Proteome of sciatic nerve from 12-week-old male mice, 7 days after sham surgery (1 to 233 of 7247)

Adult male mice underwent a sham operation exposing the sciatic nerve without damaging it, and the nerve was harvested a week later. This group is the uninjured reference for the spared nerve injury model. Whole nerve includes axons, Schwann cells, connective tissue and blood.

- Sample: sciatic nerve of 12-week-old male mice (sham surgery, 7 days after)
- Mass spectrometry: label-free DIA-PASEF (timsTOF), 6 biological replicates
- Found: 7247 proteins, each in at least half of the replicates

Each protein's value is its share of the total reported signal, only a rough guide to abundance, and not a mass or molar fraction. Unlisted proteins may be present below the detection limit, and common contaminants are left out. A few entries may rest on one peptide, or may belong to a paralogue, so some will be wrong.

gene_name	accession	protein_name	amount (%)
Alb	P07724	Albumin	1.3
Hbb-b1/Hbb-b2	P02088	Hemoglobin subunit beta-1	1.1
Acta1/Actb/Actc1/…	P68134	Actin, alpha skeletal muscle	0.95
Ina/Nefl/Nefm	P46660	Alpha-internexin	0.92
H4c1	P62806	Histone H4	0.88
Mpz	P27573	Myelin protein P0	0.87
Serpina1a/Serpina1b/Serpina1c/…	P07758	Alpha-1-antitrypsin 1-1	0.87
Nefl	P08551	Neurofilament light polypeptide	0.86
Vim	P20152	Vimentin	0.85
Actb/Actg1	P60710	Actin, cytoplasmic 1	0.74
H2bc12/H2bc14/H2bc21/…	Q8CGP1	Histone H2B type 1-K	0.72
Col1a1	P11087	Collagen alpha-1(I) chain	0.72
Nefm	P08553	Neurofilament medium polypeptide	0.7
Prx	O55103	Periaxin	0.67
Tuba1a	P68369	Tubulin alpha-1A chain	0.59
Nefh	P19246	Neurofilament heavy polypeptide	0.56
Tf	Q921I1	Serotransferrin	0.55
H1-2/H1-3	P15864	Histone H1.2	0.55
Ppia	P17742	Peptidyl-prolyl cis-trans isomerase A	0.55
Hba	P01942	Hemoglobin subunit alpha	0.52
Mbp	P04370	Myelin basic protein	0.49
Col1a2	Q01149	Collagen alpha-2(I) chain	0.49
Fgb	Q8K0E8	Fibrinogen beta chain	0.49
Tubb3/Tubb4a/Tubb4b/…	Q9ERD7	Tubulin beta-3 chain	0.47
Anxa2	P07356	Annexin A2	0.47
Tubb2a/Tubb2b/Tubb3/…	Q7TMM9	Tubulin beta-2A chain	0.43
Gapdh	P16858	Glyceraldehyde-3-phosphate dehydrogenase	0.43
Dcn	P28654	Decorin	0.42
Cd9	P40240	CD9 antigen	0.4
Eef1a1/Eef1a2	P10126	Elongation factor 1-alpha 1	0.4
Serpina3k	P07759	Serine protease inhibitor A3K	0.39
Tubb5	P99024	Tubulin beta-5 chain	0.39
H3-3a/H3-5/H3c1/…	P84244	Histone H3.3	0.39
Rps27a	P62983	Ubiquitin-ribosomal protein eS31 fusion protein	0.37
Col3a1	P08121	Collagen alpha-1(III) chain	0.37
Lum	P51885	Lumican	0.37
Serpina1b/Serpina1d/Serpina1e	P22599	Alpha-1-antitrypsin 1-2	0.36
Gfap/Vim	P03995	Glial fibrillary acidic protein	0.36
Pmp2	P24526	Myelin P2 protein	0.35
Tubb1/Tubb2a/Tubb2b/…	A2AQ07	Tubulin beta-1 chain	0.35
Uchl1	Q9R0P9	Ubiquitin carboxyl-terminal hydrolase isozyme L1	0.34
Prph	P15331	Peripherin	0.34
S100a6	P14069	Protein S100-A6	0.34
Apoa1	Q00623	Apolipoprotein A-I	0.34
Tubb4a/Tubb4b	Q9D6F9	Tubulin beta-4A chain	0.34
Sncg	Q9Z0F7	Gamma-synuclein	0.33
Fgg	Q8VCM7	Fibrinogen gamma chain	0.32
Ywhaz	P63101	14-3-3 protein zeta/delta	0.32
Pkm	P52480	Pyruvate kinase PKM	0.32
Serpina1e	Q00898	Alpha-1-antitrypsin 1-5	0.32
H1-4	P43274	Histone H1.4	0.31
Serpina3c/Serpina3f/Serpina3k/…	P29621	Serine protease inhibitor A3C	0.31
Anxa5	P48036	Annexin A5	0.29
Fga	E9PV24	Fibrinogen alpha chain	0.28
Tubb4b	P68372	Tubulin beta-4B chain	0.28
Cfl1/Cfl2	P18760	Cofilin-1	0.28
Lgals1	P16045	Galectin-1	0.28
Tppp3	Q9CRB6	Tubulin polymerization-promoting protein family member 3	0.28
Hspa1a/Hspa1b/Hspa1l/…	Q61696	Heat shock 70 kDa protein 1A	0.27
Slc25a31/Slc25a4/Slc25a5	Q3V132	ADP/ATP translocase 4	0.27
Aldoa	P05064	Fructose-bisphosphate aldolase A	0.27
Pklr/Pkm	P53657	Pyruvate kinase PKLR	0.27
Ogn	Q62000	Mimecan	0.26
Prdx1	P35700	Peroxiredoxin-1	0.26
Tuba4a	P68368	Tubulin alpha-4A chain	0.26
Col6a1	Q04857	Collagen alpha-1(VI) chain	0.26
Sfn/Ywhab/Ywhae/…	O70456	14-3-3 protein sigma	0.26
Calm1/Calm2/Calm3/…	P0DP26	Calmodulin-1	0.25
Hspa8	P63017	Heat shock cognate 71 kDa protein	0.25
Ca3	P16015	Carbonic anhydrase 3	0.25
Txn	P10639	Thioredoxin	0.24
Ldhb	P16125	L-lactate dehydrogenase B chain	0.24
Dpysl2	O08553	Dihydropyrimidinase-related protein 2	0.24
Serpinh1	P19324	Serpin H1	0.22
Ldha	P06151	L-lactate dehydrogenase A chain	0.22
Cnp	P16330	2',3'-cyclic-nucleotide 3'-phosphodiesterase	0.22
Epb41l2	O70318	Band 4.1-like protein 2	0.22
Serpina1d	Q00897	Alpha-1-antitrypsin 1-4	0.22
Trap1	Q9CQN1	Heat shock protein 75 kDa, mitochondrial	0.21
Eno1	P17182	Alpha-enolase	0.21
Arhgdia	Q99PT1	Rho GDP-dissociation inhibitor 1	0.21
Col6a2	Q02788	Collagen alpha-2(VI) chain	0.21
Hpx	Q91X72	Hemopexin	0.21
Ahsg	P29699	Alpha-2-HS-glycoprotein	0.21
H1-5	P43276	Histone H1.5	0.2
Pebp1	P70296	Phosphatidylethanolamine-binding protein 1	0.2
Atp5f1a	Q03265	ATP synthase F(1) complex subunit alpha, mitochondrial	0.2
Fn1	P11276	Fibronectin	0.19
Sod1	P08228	Superoxide dismutase [Cu-Zn]	0.19
Fbn1	Q61554	Fibrillin-1	0.19
Hsp90ab1	P11499	Heat shock protein HSP 90-beta	0.19
Lamc1	P02468	Laminin subunit gamma-1	0.18
Hsp90aa1/Hsp90ab1	P07901	Heat shock protein HSP 90-alpha	0.18
Fkbp1a	P26883	Peptidyl-prolyl cis-trans isomerase FKBP1A	0.18
H2ac11/H2ac12/H2ac13/…	C0HKE5	Histone H2A type 1-G	0.18
Mdh1	P14152	Malate dehydrogenase, cytoplasmic	0.18
Gsn	P13020	Gelsolin	0.18
Ywhag	P61982	14-3-3 protein gamma	0.18
Des/Krt7/Krt8/…	P31001	Desmin	0.18
Atp5f1b	P56480	ATP synthase F(1) complex catalytic subunit beta, mitochondrial	0.17
Tkt	P40142	Transketolase	0.17
Tpi1	P17751	Triosephosphate isomerase	0.17
Bgn	P28653	Biglycan	0.17
Ckm	P07310	Creatine kinase M-type	0.17
Ckb	Q04447	Creatine kinase B-type	0.17
H1-1/H1-2/H1-3/…	P43275	Histone H1.1	0.17
Map1b	P14873	Microtubule-associated protein 1B	0.17
Ywhab/Ywhaq/Ywhaz	Q9CQV8	14-3-3 protein beta/alpha	0.16
Sncb/Sncg	Q91ZZ3	Beta-synuclein	0.16
Gnai1/Gnai2/Gnai3/…	B2RSH2	Guanine nucleotide-binding protein G(i) subunit alpha-1	0.16
Tpm1/Tpm2/Tpm3	P58771	Tropomyosin alpha-1 chain	0.16
Fabp4/Pmp2	P04117	Fatty acid-binding protein, adipocyte	0.16
Cryab	P23927	Alpha-crystallin B chain	0.16
Nid1	P10493	Nidogen-1	0.16
Ighg2b	P01867	Immunoglobulin heavy constant gamma 2B	0.16
Lmna	P48678	Prelamin-A/C	0.16
Ywhae	P62259	14-3-3 protein epsilon	0.16
Cavin1	O54724	Caveolae-associated protein 1	0.15
Pgk1/Pgk2	P09411	Phosphoglycerate kinase 1	0.15
Atp1b1	P14094	Sodium/potassium-transporting ATPase subunit beta-1	0.15
Hspa2/Hspa8	P17156	Heat shock-related 70 kDa protein 2	0.15
Ndrg1	Q62433	Protein NDRG1	0.15
Atp1a1/Atp1a2/Atp1a3/…	Q8VDN2	Sodium/potassium-transporting ATPase subunit alpha-1	0.15
Ttr	P07309	Transthyretin	0.15
Pdia3	P27773	Protein disulfide-isomerase A3	0.14
Nme1/Nme2	P15532	Nucleoside diphosphate kinase A	0.14
Dpysl3	Q62188	Dihydropyrimidinase-related protein 3	0.14
Pfn1	P62962	Profilin-1	0.14
Cyb5r3	Q9DCN2	NADH-cytochrome b5 reductase 3	0.14
Anxa6	P14824	Annexin A6	0.14
Prdx2	Q61171	Peroxiredoxin-2	0.14
Mdh2	P08249	Malate dehydrogenase, mitochondrial	0.13
Slc25a3	Q8VEM8	Solute carrier family 25 member 3	0.13
Dpt	Q9QZZ6	Dermatopontin	0.13
Hint1	P70349	Adenosine 5'-monophosphoramidase HINT1	0.13
Pgam1	Q9DBJ1	Phosphoglycerate mutase 1	0.13
Anxa1	P10107	Annexin A1	0.13
Slc25a4	P48962	ADP/ATP translocase 1	0.13
Gnb1/Gnb2	P62874	Guanine nucleotide-binding protein G(I)/G(S)/G(T) subunit beta-1	0.13
Cav1/Cav3	P49817	Caveolin-1	0.13
Slc25a5	P51881	ADP/ATP translocase 2	0.13
Hspa5	P20029	Endoplasmic reticulum chaperone BiP	0.13
Eef2/Eftud2	P58252	Elongation factor 2	0.12
Ctsd	P18242	Cathepsin D	0.12
Akr1b1	P45376	Aldo-keto reductase family 1 member B1	0.12
H1-0	P10922	Histone H1.0	0.12
Crmp1/Dpysl2	P97427	Dihydropyrimidinase-related protein 1	0.12
Mug1/Mug2	P28665	Murinoglobulin-1	0.12
Gstm1/Gstm2/Gstm4/…	P10649	Glutathione S-transferase Mu 1	0.12
Arf1/Arf2/Arf3	P84078	ADP-ribosylation factor 1	0.12
Postn	Q62009	Periostin	0.12
H1-3	P43277	Histone H1.3	0.12
Prelp	Q9JK53	Prolargin	0.12
Cadm4	Q8R464	Cell adhesion molecule 4	0.12
Lama2	Q60675	Laminin subunit alpha-2	0.12
Ezr/Msn/Rdx	P26040	Ezrin	0.12
Hmgb1	P63158	High mobility group protein B1	0.12
Ehd2	Q8BH64	EH domain-containing protein 2	0.12
Capg	P24452	Macrophage-capping protein	0.11
Gnai2	P08752	Guanine nucleotide-binding protein G(i) subunit alpha-2	0.11
Hsp90b1	P08113	Endoplasmin	0.11
Vat1l	Q80TB8	Synaptic vesicle membrane protein VAT-1 homolog-like	0.11
Acsl1	P41216	Long-chain-fatty-acid--CoA ligase 1	0.11
S100b	P50114	Protein S100-B	0.11
Rac1/Rac2/Rac3	P63001	Ras-related C3 botulinum toxin substrate 1	0.11
Aldh1a1/Aldh1a7	P24549	Aldehyde dehydrogenase 1A1	0.11
Ighg1	Ighg1		0.11
Rap1a/Rap1b	P62835	Ras-related protein Rap-1A	0.11
Myh11/Myh14/Myh9	O08638	Myosin-11	0.11
Hnrnpa2b1	O88569	Heterogeneous nuclear ribonucleoproteins A2/B1	0.11
Sptan1	P16546	Spectrin alpha chain, non-erythrocytic 1	0.11
Rab15	Q8K386	Ras-related protein Rab-15	0.11
Ftl1	P29391	Ferritin light chain 1	0.11
Vcp	Q01853	Transitional endoplasmic reticulum ATPase	0.11
Actc1/Actg2	P68033	Actin, alpha cardiac muscle 1	0.11
Hnrnpu	Q8VEK3	Heterogeneous nuclear ribonucleoprotein U	0.1
Vat1	Q62465	Synaptic vesicle membrane protein VAT-1 homolog	0.1
Myh1/Myh3/Myh4/…	Q5SX40	Myosin-1	0.1
Gnao1	P18872	Guanine nucleotide-binding protein G(o) subunit alpha	0.1
P4hb	P09103	Protein disulfide-isomerase	0.1
Bcas1	Q80YN3	Breast carcinoma-amplified sequence 1 homolog	0.1
Sptbn1	Q62261	Spectrin beta chain, non-erythrocytic 1	0.1
Ddah1	Q9CWS0	N(G),N(G)-dimethylarginine dimethylaminohydrolase 1	0.1
Dbi	P31786	Acyl-CoA-binding protein	0.1
Ehd1/Ehd2	Q9WVK4	EH domain-containing protein 1	0.1
Ptma	P26350	Prothymosin alpha	0.098
Pzp	Q61838	Pregnancy zone protein	0.097
Igkc	P01837	Immunoglobulin kappa constant	0.097
Rhoa/Rhoc	Q9QUI0	Transforming protein RhoA	0.097
Canx	P35564	Calnexin	0.097
Gdi1/Gdi2	P50396	Rab GDP dissociation inhibitor alpha	0.097
Apoe	P08226	Apolipoprotein E	0.096
Fth1	P09528	Ferritin heavy chain	0.096
Thy1	P01831	Thy-1 membrane glycoprotein	0.096
Ran	P62827	GTP-binding nuclear protein Ran	0.095
Lamb2	Q61292	Laminin subunit beta-2	0.095
Rpl23a	P62751	Large ribosomal subunit protein uL23	0.094
Tubb6	Q922F4	Tubulin beta-6 chain	0.094
Lgals3	P16110	Galectin-3	0.093
Msn	P26041	Moesin	0.093
Lamb1	P02469	Laminin subunit beta-1	0.091
Hspg2	Q05793	Basement membrane-specific heparan sulfate proteoglycan core protein	0.091
Myl6	Q60605	Myosin light polypeptide 6	0.091
Myh10/Myh9	Q61879	Myosin-10	0.089
Csrp1	P97315	Cysteine and glycine-rich protein 1	0.088
Capzb	P47757	F-actin-capping protein subunit beta	0.088
Serpinb6	Q60854	Serpin B6	0.087
Calr	P14211	Calreticulin	0.087
Epb41l3	Q9WV92	Band 4.1-like protein 3	0.086
Rps3	P62908	Small ribosomal subunit protein uS3	0.086
Actn1/Actn4	Q7TPR4	Alpha-actinin-1	0.086
Myl11	P97457	Myosin regulatory light chain 11	0.085
Atp12a/Atp1a1/Atp1a2/…	Q9Z1W8	Potassium-transporting ATPase alpha chain 2	0.084
Gpi	P06745	Glucose-6-phosphate isomerase	0.083
Map4	P27546	Microtubule-associated protein 4	0.083
Rplp2	P99027	Large ribosomal subunit protein P2	0.083
Park7	Q99LX0	Parkinson disease protein 7 homolog	0.083
Aspn	Q99MQ4	Asporin	0.082
S100a10	P08207	Protein S100-A10	0.082
Nme2	Q01768	Nucleoside diphosphate kinase B	0.082
Ighg	P01863	Ig gamma-2A chain C region, A allele	0.081
Flna/Flnb/Flnc	Q8BTM8	Filamin-A	0.08
Septin2	P42208	Septin-2	0.08
Pygb	Q8CI94	Glycogen phosphorylase, brain form	0.079
Tgfbi	P82198	Transforming growth factor-beta-induced protein ig-h3	0.079
Lama4	P97927	Laminin subunit alpha-4	0.079
Cdc42	P60766	Cell division control protein 42 homolog	0.079
Myh9	Q8VDD5	Myosin-9	0.079
Mag	P20917	Myelin-associated glycoprotein	0.078
Rpl31	P62900	Large ribosomal subunit protein eL31	0.078
Cltc	Q68FD5	Clathrin heavy chain 1	0.078
Tpt1	P63028	Translationally-controlled tumor protein	0.077
Col15a1	O35206	Collagen alpha-1(XV) chain	0.077

Plasma proteins are prominent here, including albumin, both hemoglobin chains, fibrinogen chains and several alpha-1-antitrypsin forms, so blood content in the dissected nerve is considerable. Myelin (Mpz, Prx, Mbp) and neurofilament proteins make up the nerve-specific part of the top ranks.